Proteins of the mouse small intestine from wild-type and GATA1-deficient mice [1-365 of 730]

Whole small intestine from wild-type mice and from GATA1-deficient mice was analysed by shotgun proteomics, with the two genotypes labelled by different dimethyl tags and measured together. GATA1 is a transcription factor needed for eosinophil development, so the mutant mice serve as a model of the small intestine without its resident eosinophils. This page ranks proteins across both genotypes combined.

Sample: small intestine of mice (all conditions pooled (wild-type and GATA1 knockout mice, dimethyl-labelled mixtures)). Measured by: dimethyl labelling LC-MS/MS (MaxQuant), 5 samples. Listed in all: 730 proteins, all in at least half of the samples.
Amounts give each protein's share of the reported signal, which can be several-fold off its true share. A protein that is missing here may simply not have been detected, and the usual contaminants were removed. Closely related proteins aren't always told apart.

symbol	protein	amount (%)	found_in
Actb/Actg1	Actin, cytoplasmic 1	6.4	5/5
Mdh2	Malate dehydrogenase, mitochondrial	3.9	5/5
P4hb	Protein disulfide-isomerase	2.8	5/5
Vil1	Villin-1	2.6	5/5
Hist1h2bp/H2bc12/H2bc4/…	Histone H2B type 1-P	2.5	5/5
Mttp	Microsomal triglyceride transfer protein large subunit	1.8	5/5
Myh11	Myosin-11	1.8	5/5
Fabp1	Fatty acid-binding protein, liver	1.8	5/5
Hbb-b1	Hemoglobin subunit beta-1	1.8	5/5
Mdh1	Malate dehydrogenase, cytoplasmic	1.7	5/5
H1-3	Histone H1.3	1.7	5/5
Atp1a1	Sodium/potassium-transporting ATPase subunit alpha-1	1.7	5/5
Tkt	Transketolase	1.5	5/5
Aldh1a1	Aldehyde dehydrogenase 1A1	1.3	5/5
Adh1	Alcohol dehydrogenase 1	1.2	5/5
Prdx1	Peroxiredoxin-1	1.2	5/5
Papss2	Bifunctional 3'-phosphoadenosine 5'-phosphosulfate synthase 2	1.1	5/5
Eno1	Alpha-enolase	1	5/5
Pkm	Pyruvate kinase PKM	0.85	5/5
Cps1	Carbamoyl-phosphate synthase [ammonia], mitochondrial	0.81	5/5
Ahnak	AHNAK nucleoprotein	0.8	5/5
Tkfc	Triokinase/FMN cyclase	0.8	5/5
Slc25a5	ADP/ATP translocase 2	0.77	5/5
Ldha	L-lactate dehydrogenase A chain	0.77	5/5
Ces2e	Pyrethroid hydrolase Ces2e	0.76	5/5
Hba	Hemoglobin subunit alpha	0.75	5/5
Cndp2	Cytosolic non-specific dipeptidase	0.74	5/5
Sis	Sucrase-isomaltase, intestinal	0.7	5/5
Hsp90ab1	Heat shock protein HSP 90-beta	0.69	5/5
Serpinb1a	Leukocyte elastase inhibitor A	0.68	5/5
Hspa5	Endoplasmic reticulum chaperone BiP	0.63	5/5
Flna	Filamin-A	0.61	5/5
H4c1	Histone H4	0.6	5/5
Hspe1	10 kDa heat shock protein, mitochondrial	0.58	5/5
Dstn	Destrin	0.57	5/5
Acsl5	Long-chain-fatty-acid--CoA ligase 5	0.56	5/5
Hsp90b1	Endoplasmin	0.56	5/5
Flnb	Filamin-B	0.55	5/5
Anpep	Aminopeptidase N	0.54	5/5
Hspa8	Heat shock cognate 71 kDa protein	0.53	5/5
Tpm2	Tropomyosin beta chain	0.51	5/5
Pgk1	Phosphoglycerate kinase 1	0.5	5/5
Tpm1	Tropomyosin alpha-1 chain	0.49	5/5
Atp5f1b	ATP synthase F(1) complex catalytic subunit beta, mitochondrial	0.49	5/5
Rbp2	Retinol-binding protein 2	0.48	5/5
Ppia	Peptidyl-prolyl cis-trans isomerase A	0.47	5/5
Eef1a1/Eef1a2	Elongation factor 1-alpha 1	0.46	5/5
Gstm2	Glutathione S-transferase Mu 2	0.4	5/5
Hspd1	60 kDa heat shock protein, mitochondrial	0.39	5/5
Pls1	Plastin-1	0.39	5/5
Ces1d	Carboxylesterase 1D	0.39	5/5
Ckmt1	Creatine kinase U-type, mitochondrial	0.38	5/5
Prdx5	Peroxiredoxin-5, mitochondrial	0.37	5/5
Ces2a	Pyrethroid hydrolase Ces2a	0.36	5/5
Sult1b1	Sulfotransferase 1B1	0.36	5/5
Etfb	Electron transfer flavoprotein subunit beta	0.35	5/5
Xdh	Xanthine dehydrogenase/oxidase	0.34	5/5
Acat1	Acetyl-CoA acetyltransferase, mitochondrial	0.34	5/5
Ephx2	Bifunctional epoxide hydrolase 2	0.33	5/5
Atp5f1a	ATP synthase F(1) complex subunit alpha, mitochondrial	0.33	5/5
Prdx6	Peroxiredoxin-6	0.33	5/5
Ak2	Adenylate kinase 2, mitochondrial	0.33	5/5
Ahcy	Adenosylhomocysteinase	0.31	5/5
Gsto1	Glutathione S-transferase omega-1	0.31	5/5
Aldh9a1	4-trimethylaminobutyraldehyde dehydrogenase	0.31	5/5
H3c2/H3c1/H3-3a/…	Histone H3.2	0.3	5/5
Pfn1	Profilin-1	0.3	5/5
Ywhaz	14-3-3 protein zeta/delta	0.29	5/5
Lct	Lactase/phlorizin hydrolase	0.29	5/5
Tagln	Transgelin	0.28	5/5
Maoa	Amine oxidase [flavin-containing] A	0.27	5/5
Scp2	Sterol carrier protein 2	0.27	5/5
Calr	Calreticulin	0.27	5/5
Actn4	Alpha-actinin-4	0.27	5/5
Etfa	Electron transfer flavoprotein subunit alpha, mitochondrial	0.26	5/5
Sucla2	Succinate--CoA ligase [ADP-forming] subunit beta, mitochondrial	0.26	5/5
Krt20	Keratin, type I cytoskeletal 20	0.26	5/5
Rps7	Small ribosomal subunit protein eS7	0.26	5/5
Akr1a1	Aldo-keto reductase family 1 member A1	0.26	5/5
Gsta2/Gsta1	Glutathione S-transferase A2	0.26	5/5
Gstp2/Gstp1	Glutathione S-transferase P 2	0.26	4/5
Ada	Adenosine deaminase	0.26	5/5
Nme2/Nme1	Nucleoside diphosphate kinase B	0.26	5/5
Ncl	Nucleolin	0.25	5/5
Cat	Catalase	0.25	5/5
Acy1	Aminoacylase-1	0.25	5/5
Cs	Citrate synthase, mitochondrial	0.25	5/5
Hmgb1	High mobility group protein B1	0.24	5/5
H1-5	Histone H1.5	0.24	5/5
Mylk	Myosin light chain kinase, smooth muscle	0.24	5/5
Acaa2	3-ketoacyl-CoA thiolase, mitochondrial	0.24	5/5
Oat	Ornithine aminotransferase, mitochondrial	0.24	5/5
Hadh	Hydroxyacyl-coenzyme A dehydrogenase, mitochondrial	0.23	5/5
Krt19	Keratin, type I cytoskeletal 19	0.23	5/5
Rpl5	Large ribosomal subunit protein uL18	0.23	5/5
Acadm	Medium-chain specific acyl-CoA dehydrogenase, mitochondrial	0.22	5/5
Ces1f	Carboxylesterase 1F	0.22	5/5
Gdi2	Rab GDP dissociation inhibitor beta	0.22	5/5
Pdia4	Protein disulfide-isomerase A4	0.22	5/5
Hadha	Trifunctional enzyme subunit alpha, mitochondrial	0.22	5/5
Rps4x	Small ribosomal subunit protein eS4	0.22	5/5
Pepd	Xaa-Pro dipeptidase	0.21	5/5
Dld	Dihydrolipoyl dehydrogenase, mitochondrial	0.21	5/5
Pdia3	Protein disulfide-isomerase A3	0.21	5/5
Rps2	Small ribosomal subunit protein uS5	0.21	5/5
Rpl4	Large ribosomal subunit protein uL4	0.2	5/5
Hnrnpa2b1	Heterogeneous nuclear ribonucleoproteins A2/B1	0.2	5/5
Gapdh	Glyceraldehyde-3-phosphate dehydrogenase	0.2	5/5
Rps9	Small ribosomal subunit protein uS4	0.19	5/5
H1-4	Histone H1.4	0.19	5/5
H2az2/H2az1	Histone H2A.V	0.19	5/5
Rab1a	Ras-related protein Rab-1A	0.19	5/5
Maob	Amine oxidase [flavin-containing] B	0.18	5/5
Anxa4	Annexin A4	0.18	5/5
Rpl10a	Large ribosomal subunit protein uL1	0.18	5/5
Myl12b	Myosin regulatory light chain 12B	0.18	5/5
Prdx2	Peroxiredoxin-2	0.18	5/5
Galm	Galactose mutarotase	0.18	5/5
Aldh1b1	Aldehyde dehydrogenase X, mitochondrial	0.18	5/5
Vcp	Transitional endoplasmic reticulum ATPase	0.18	5/5
Esd	S-formylglutathione hydrolase	0.18	5/5
Cap1	Adenylyl cyclase-associated protein 1	0.18	5/5
Krt8	Keratin, type II cytoskeletal 8	0.17	5/5
Eef2	Elongation factor 2	0.17	5/5
Ppib	Peptidyl-prolyl cis-trans isomerase B	0.17	5/5
Col6a1	Collagen alpha-1(VI) chain	0.17	5/5
Idh1	Isocitrate dehydrogenase [NADP] cytoplasmic	0.17	5/5
Cfl1	Cofilin-1	0.16	5/5
Myh9	Myosin-9	0.16	5/5
Anxa2	Annexin A2	0.16	5/5
Actg2/Acta1/Actc1/…	Actin, gamma-enteric smooth muscle	0.16	5/5
Ogdh	2-oxoglutarate dehydrogenase complex component E1	0.16	5/5
Arhgdia	Rho GDP-dissociation inhibitor 1	0.16	5/5
Rpl23a	Large ribosomal subunit protein uL23	0.16	4/5
Tufm	Elongation factor Tu, mitochondrial	0.15	5/5
Prxl2a	Peroxiredoxin-like 2A	0.15	5/5
Txndc17	Thioredoxin domain-containing protein 17	0.15	5/5
Ndufv1	NADH dehydrogenase [ubiquinone] flavoprotein 1, mitochondrial	0.15	5/5
Lta4h	Leukotriene A-4 hydrolase	0.15	5/5
Rps16	Small ribosomal subunit protein uS9	0.14	5/5
Dhrs1	Dehydrogenase/reductase SDR family member 1	0.14	5/5
Ywhae	14-3-3 protein epsilon	0.14	5/5
Dhrs4	Dehydrogenase/reductase SDR family member 4	0.14	5/5
Cyp2b10	Cytochrome P450 2B10	0.14	5/5
Serpinb6	Serpin B6	0.14	5/5
Akr1c13	Aldo-keto reductase family 1 member C13	0.14	5/5
Mgam	Sucrase-isomaltase, intestinal	0.14	5/5
Uqcrb	Cytochrome b-c1 complex subunit 7	0.13	5/5
Lmna	Prelamin-A/C	0.13	5/5
Cyp3a11/Cyp3a41a/Cyp3a16	Cytochrome P450 3A11	0.13	5/5
Hkdc1	Hexokinase HKDC1	0.13	5/5
Myh14	Myosin-14	0.13	5/5
Alb	Albumin	0.13	5/5
Vcl	Vinculin	0.13	5/5
Atp5f1c	ATP synthase F(1) complex subunit gamma, mitochondrial	0.13	5/5
Rps15	Small ribosomal subunit protein uS19	0.13	5/5
Gstm1	Glutathione S-transferase Mu 1	0.13	5/5
Sdhb	Succinate dehydrogenase [ubiquinone] iron-sulfur subunit, mitochondrial	0.13	4/5
Tuba1a/Tuba1b/Tuba3a	Tubulin alpha-1A chain	0.13	5/5
Eef1g	Elongation factor 1-gamma	0.12	5/5
Myo1a	Unconventional myosin-Ia	0.12	5/5
Rdh16	Retinol dehydrogenase 16	0.12	5/5
Pdia6	Protein disulfide-isomerase A6	0.12	5/5
Psma5	Proteasome subunit alpha type-5	0.12	5/5
Aco2	Aconitate hydratase, mitochondrial	0.12	5/5
Aldh3a2	Aldehyde dehydrogenase family 3 member A2	0.12	5/5
Rps3	Small ribosomal subunit protein uS3	0.12	5/5
Tpm3	Tropomyosin alpha-3 chain	0.12	4/5
Gpi	Glucose-6-phosphate isomerase	0.12	5/5
Crot	Peroxisomal carnitine O-octanoyltransferase	0.11	5/5
Arf1/Arf3/Arf5/…	ADP-ribosylation factor 1	0.11	5/5
Sod1	Superoxide dismutase [Cu-Zn]	0.11	5/5
Acaa1a/Acaa1b	3-ketoacyl-CoA thiolase A, peroxisomal	0.11	5/5
Vdac1	Non-selective voltage-gated ion channel VDAC1	0.11	5/5
Ugt1a7	UDP-glucuronosyltransferase 1A7	0.11	5/5
Rps3a	Small ribosomal subunit protein eS1	0.11	4/5
Sdha	Succinate dehydrogenase [ubiquinone] flavoprotein subunit, mitochondrial	0.11	5/5
Uba1/Uba1y	Ubiquitin-like modifier-activating enzyme 1	0.11	5/5
Rab11a/Rab11b	Ras-related protein Rab-11A	0.1	5/5
Cct2	T-complex protein 1 subunit beta	0.1	5/5
Des	Desmin	0.1	5/5
Psma4	Proteasome subunit alpha type-4	0.1	5/5
Ube2n	Ubiquitin-conjugating enzyme E2 N	0.1	5/5
Tf	Serotransferrin	0.1	5/5
C1qbp	Complement component 1 Q subcomponent-binding protein, mitochondrial	0.1	5/5
Rpl14	Large ribosomal subunit protein eL14	0.1	5/5
Gsta4	Glutathione S-transferase A4	0.1	5/5
Scin	Scinderin	0.099	5/5
Fcgbp	Mucin-2	0.099	5/5
Acadvl	Very long-chain specific acyl-CoA dehydrogenase, mitochondrial	0.097	5/5
Ckb	Creatine kinase B-type	0.096	5/5
Txn	Thioredoxin	0.095	5/5
Clca1	Calcium-activated chloride channel regulator 1	0.094	5/5
Aldh2	Aldehyde dehydrogenase, mitochondrial	0.094	5/5
Arg2	Arginase-2, mitochondrial	0.094	5/5
Hnrnpd	Heterogeneous nuclear ribonucleoprotein D0	0.094	5/5
Rps20	Small ribosomal subunit protein uS10	0.093	5/5
Casp3	Caspase-3	0.092	5/5
Acox1	Peroxisomal acyl-coenzyme A oxidase 1	0.091	5/5
Gpd2	Glycerol-3-phosphate dehydrogenase, mitochondrial	0.09	5/5
Gsdmd	Gasdermin-D	0.088	5/5
Serpina3k	Serine protease inhibitor A3K	0.087	5/5
Cct6a	T-complex protein 1 subunit zeta	0.087	5/5
Ddost	Dolichyl-diphosphooligosaccharide--protein glycosyltransferase 48 kDa subunit	0.087	5/5
Pebp1	Phosphatidylethanolamine-binding protein 1	0.086	5/5
Rps14	Small ribosomal subunit protein uS11	0.086	5/5
Anp32a	Acidic leucine-rich nuclear phosphoprotein 32 family member A	0.086	5/5
Hnrnpa3	Heterogeneous nuclear ribonucleoprotein A3	0.085	5/5
Copa	Coatomer subunit alpha	0.084	5/5
Ces2c	Acylcarnitine hydrolase	0.083	5/5
Hsd17b11	Estradiol 17-beta-dehydrogenase 11	0.082	5/5
Calm3/Calm2/Calm1/…	Calmodulin-3	0.082	4/5
Sord	Sorbitol dehydrogenase	0.082	5/5
Fh	Fumarate hydratase, mitochondrial	0.082	5/5
Mvp	Major vault protein	0.081	5/5
Gnao1/Gnai3/Gnai1/…	Guanine nucleotide-binding protein G(o) subunit alpha	0.08	5/5
Cyp2d26	Cytochrome P450 2D26	0.079	5/5
Lap3	Cytosol aminopeptidase	0.079	5/5
Muc2	Mucin-2	0.078	5/5
Ndufs4	NADH dehydrogenase [ubiquinone] iron-sulfur protein 4, mitochondrial	0.078	5/5
Kpnb1	Importin subunit beta-1	0.077	5/5
Chdh	Choline dehydrogenase, mitochondrial	0.077	4/5
Txnrd1	Thioredoxin reductase 1, cytoplasmic	0.077	5/5
Ugp2	UTP--glucose-1-phosphate uridylyltransferase	0.077	5/5
Cdh17	Cadherin-17	0.077	5/5
Hnrnpk	Heterogeneous nuclear ribonucleoprotein K	0.077	5/5
Rpn1	Dolichyl-diphosphooligosaccharide--protein glycosyltransferase subunit 1	0.076	5/5
Casp1	Caspase-1	0.076	5/5
Clic5	Chloride intracellular channel protein 5	0.075	5/5
Lgals4/Lgals6	Galectin-4	0.075	5/5
Acads	Short-chain specific acyl-CoA dehydrogenase, mitochondrial	0.074	5/5
Glod4	Glyoxalase domain-containing protein 4	0.074	5/5
Cct3	T-complex protein 1 subunit gamma	0.074	5/5
Plec	Plectin	0.073	5/5
Gda	Guanine deaminase	0.073	5/5
Dnpep	Aspartyl aminopeptidase	0.073	5/5
Tgm2	Protein-glutamine gamma-glutamyltransferase 2	0.072	5/5
Rps13	Small ribosomal subunit protein uS15	0.072	5/5
Mtco2	Cytochrome c oxidase subunit 2	0.072	5/5
Pbld1/Pbld2	Phenazine biosynthesis-like domain-containing protein 1	0.072	5/5
Vat1	Synaptic vesicle membrane protein VAT-1 homolog	0.071	5/5
Cbx3	Chromobox protein homolog 3	0.07	5/5
Sod2	Superoxide dismutase [Mn], mitochondrial	0.07	5/5
Aco1	Cytoplasmic aconitate hydratase	0.07	5/5
Enpp3	Ectonucleotide pyrophosphatase/phosphodiesterase family member 3	0.069	5/5
Slc3a2	Amino acid transporter heavy chain SLC3A2	0.069	5/5
Glud1	Glutamate dehydrogenase 1, mitochondrial	0.069	5/5
Aldh1l1/Aldh1l2	Cytosolic 10-formyltetrahydrofolate dehydrogenase	0.069	5/5
Vdac2	Non-selective voltage-gated ion channel VDAC2	0.069	4/5
Dync1h1	Cytoplasmic dynein 1 heavy chain 1	0.069	5/5
Ehhadh	Peroxisomal bifunctional enzyme	0.068	5/5
Cyp2c65	unspecific monooxygenase	0.067	5/5
Rps11	Small ribosomal subunit protein uS17	0.066	5/5
Atic	Bifunctional purine biosynthesis protein ATIC	0.066	5/5
Epb41l3	Band 4.1-like protein 3	0.065	5/5
Glod5	Glyoxalase domain-containing protein 5	0.065	5/5
Acot1/Acot2	Acyl-coenzyme A thioesterase 1	0.065	5/5
Hmgcl	Hydroxymethylglutaryl-CoA lyase, mitochondrial	0.064	5/5
Por	NADPH--cytochrome P450 reductase	0.064	5/5
Sptan1	Spectrin alpha chain, non-erythrocytic 1	0.064	5/5
Ndufs1	NADH-ubiquinone oxidoreductase 75 kDa subunit, mitochondrial	0.064	5/5
Fbp2	Fructose-1,6-bisphosphatase isozyme 2	0.063	5/5
Sptbn1	Spectrin beta chain, non-erythrocytic 1	0.062	5/5
Etfdh	Electron transfer flavoprotein-ubiquinone oxidoreductase, mitochondrial	0.062	5/5
Cyb5r3	NADH-cytochrome b5 reductase 3	0.062	4/5
Cmpk1	UMP-CMP kinase	0.061	5/5
Rps18	Small ribosomal subunit protein uS13	0.061	5/5
Col6a3	Collagen, type VI, alpha 3	0.061	5/5
Ezr/Rdx	Ezrin	0.061	5/5
Eppk1	Epiplakin	0.061	5/5
Ddx5	Probable ATP-dependent RNA helicase DDX5	0.059	5/5
Aldob	Fructose-bisphosphate aldolase B	0.058	5/5
Cyc1	Cytochrome c1, heme protein, mitochondrial	0.058	5/5
Ppa1	Inorganic pyrophosphatase	0.058	5/5
Cltc	Clathrin heavy chain 1	0.058	5/5
Got2	Aspartate aminotransferase, mitochondrial	0.058	5/5
Arpc2	Actin-related protein 2/3 complex subunit 2	0.058	5/5
Psme1	Proteasome activator complex subunit 1	0.057	5/5
Psma6	Proteasome subunit alpha type-6	0.057	4/5
Sfn	14-3-3 protein sigma	0.056	5/5
Eif5a2/Eif5a	Eukaryotic translation initiation factor 5A-2	0.056	5/5
Anxa13	Annexin A13	0.056	5/5
Eif3a	Eukaryotic translation initiation factor 3 subunit A	0.056	5/5
Rab7a	Ras-related protein Rab-7a	0.055	5/5
Idh3b	Isocitrate dehydrogenase	0.054	5/5
Alad	Delta-aminolevulinic acid dehydratase	0.054	5/5
Akr1b7/Akr1b8	Aldo-keto reductase family 1 member B7	0.053	5/5
Arpc1b	Actin-related protein 2/3 complex subunit 1B	0.053	5/5
Actr3	Actin-related protein 3	0.052	5/5
Ttr	Transthyretin	0.052	5/5
Efhd2/Efhd1	EF-hand domain-containing protein D2	0.051	5/5
Tln1	Talin-1	0.051	5/5
Entpd5	Ectonucleoside triphosphate diphosphohydrolase 5	0.051	5/5
Nherf1	Na(+)/H(+) exchange regulatory cofactor NHE-RF1	0.051	5/5
Glo1	Lactoylglutathione lyase	0.051	4/5
Ugt2b34	UDP-glucuronosyltransferase	0.051	5/5
Hdlbp	Vigilin	0.05	5/5
Uba52/Rps27a/Ubb/…	Ubiquitin-ribosomal protein eL40 fusion protein	0.05	5/5
Me2	NAD-dependent malic enzyme, mitochondrial	0.05	5/5
Arcn1	Coatomer subunit delta	0.049	5/5
Rrbp1	Ribosome-binding protein 1	0.049	5/5
Hsp90aa1	Heat shock protein HSP 90-alpha	0.049	5/5
Rpl35a	Large ribosomal subunit protein eL33	0.049	5/5
Ces1	Liver carboxylesterase 1	0.049	5/5
Lrpprc	Leucine-rich PPR motif-containing protein, mitochondrial	0.049	5/5
Amy2a5	Pancreatic alpha-amylase 2a5	0.048	3/5
Acadl	Long-chain specific acyl-CoA dehydrogenase, mitochondrial	0.048	5/5
Rpl3	Large ribosomal subunit protein uL3	0.048	4/5
Tmed10	Transmembrane emp24 domain-containing protein 10	0.047	5/5
Ace	Angiotensin-converting enzyme	0.046	5/5
Ap1b1	AP-1 complex subunit beta-1	0.046	5/5
Apob	Apolipoprotein B-100	0.046	5/5
Xpnpep1	Xaa-Pro aminopeptidase 1	0.046	5/5
Immt	MICOS complex subunit Mic60	0.046	5/5
Alpi	Alkaline phosphatase	0.046	5/5
Psmb3	Proteasome subunit beta type-3	0.046	5/5
Cavin1	Caveolae-associated protein 1	0.046	5/5
Phb1	Prohibitin 1	0.045	5/5
Cyp3a13	Cytochrome P450 3A13	0.045	5/5
Tcp1	T-complex protein 1 subunit alpha	0.045	5/5
Ptbp1	Polypyrimidine tract-binding protein 1	0.045	5/5
Pgm1	Phosphoglucomutase-1	0.045	5/5
Nono	Non-POU domain-containing octamer-binding protein	0.045	4/5
Nnt	NAD(P) transhydrogenase, mitochondrial	0.045	5/5
Shmt1	Serine hydroxymethyltransferase, cytosolic	0.044	5/5
Tardbp	TAR DNA-binding protein 43	0.044	5/5
Eef1b	Elongation factor 1-beta	0.044	5/5
Hprt1	Hypoxanthine-guanine phosphoribosyltransferase	0.044	5/5
Sh3bgrl	Adapter Sh3bgrl	0.044	5/5
Iqgap2	Ras GTPase-activating-like protein IQGAP2	0.043	5/5
Atp2a2	Sarcoplasmic/endoplasmic reticulum calcium ATPase 2	0.043	5/5
Hmgcs2/Hmgcs1	Hydroxymethylglutaryl-CoA synthase, mitochondrial	0.043	5/5
Ddc	Aromatic-L-amino-acid decarboxylase	0.043	5/5
Snrpd1	Small nuclear ribonucleoprotein Sm D1	0.043	5/5
Hdgf	Hepatoma-derived growth factor	0.042	5/5
Ugdh	UDP-glucose 6-dehydrogenase	0.042	5/5
Hnrnpa1	Heterogeneous nuclear ribonucleoprotein A1	0.041	5/5
Rpl6	Large ribosomal subunit protein eL6	0.041	5/5
Gpd1	Glycerol-3-phosphate dehydrogenase [NAD(+)], cytoplasmic	0.04	5/5
Ddx3y/Ddx3x/D1Pas1	ATP-dependent RNA helicase DDX3Y	0.04	5/5
Gpd1l	Glycerol-3-phosphate dehydrogenase 1-like protein	0.04	5/5
Copb1	Coatomer subunit beta	0.039	5/5
Mthfd1	C-1-tetrahydrofolate synthase, cytoplasmic	0.039	5/5
Npepps	Puromycin-sensitive aminopeptidase	0.039	5/5
Ddx1	ATP-dependent RNA helicase DDX1	0.039	5/5
Nqo1	NAD(P)H dehydrogenase [quinone] 1	0.039	5/5
Ndufs2	NADH dehydrogenase [ubiquinone] iron-sulfur protein 2, mitochondrial	0.039	5/5
Agmat	Guanidino acid hydrolase, mitochondrial	0.039	5/5
Gipc2	PDZ domain-containing protein GIPC2	0.039	5/5
Oxct1	Succinyl-CoA:3-ketoacid coenzyme A transferase 1, mitochondrial	0.038	5/5
Myo7b	Unconventional myosin-VIIb	0.038	5/5
Dpyd	Dihydropyrimidine dehydrogenase [NADP(+)]	0.038	5/5
Cel	Bile salt-activated lipase	0.038	5/5
Fabp2	Fatty acid-binding protein, intestinal	0.037	4/5
Myl6	Myosin light polypeptide 6	0.037	5/5
Cald1	Caldesmon 1	0.037	5/5
Hnrnpul2	Heterogeneous nuclear ribonucleoprotein U-like protein 2	0.036	5/5
Park7	Parkinson disease protein 7 homolog	0.036	5/5
Acad11	Acyl-CoA dehydrogenase family member 11	0.035	5/5
Pnp	Purine nucleoside phosphorylase	0.035	5/5
Ddb1	DNA damage-binding protein 1	0.035	5/5
Pdhb	Pyruvate dehydrogenase E1 component subunit beta, mitochondrial	0.035	5/5
Retsat	All-trans-retinol 13,14-reductase	0.035	5/5
Cct8	T-complex protein 1 subunit theta	0.035	5/5
Adh5	Alcohol dehydrogenase class-3	0.034	4/5

Values are each protein's share of the total measured protein signal, not absolute amounts. Absorptive enterocyte proteins are prominent, including villin-1, liver fatty acid-binding protein, microsomal triglyceride transfer protein, retinol-binding protein 2 and sucrase-isomaltase, which fits small-intestinal epithelium handling lipid, retinol and sugar uptake. Myosin-11 and the tropomyosins come from the smooth muscle of the gut wall. Haemoglobin subunits reflect blood retained in the tissue.